PA14_09550 Putative 3-carboxymuconate cyclase, Pseudomonas aeruginosa [A0A0H2ZG47]

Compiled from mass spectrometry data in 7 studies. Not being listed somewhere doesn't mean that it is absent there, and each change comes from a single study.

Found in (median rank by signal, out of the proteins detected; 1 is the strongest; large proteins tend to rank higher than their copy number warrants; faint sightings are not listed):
* cultured cells	rank 870 of 2600 (6 studies, 740 to 1000)
* pellicle biofilm	rank 870 of 1800 (1 study)

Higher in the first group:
* Pseudomonas aeruginosa PA14 liquid cultures | 10 h vs 1 h of growth | 1.9x (n=4)

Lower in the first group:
* Pseudomonas aeruginosa UCBPP-PA14 cells in MOPS minimal medium | nutrient-replete growth vs 48 h nitrogen starvation | 1.7x (n=4)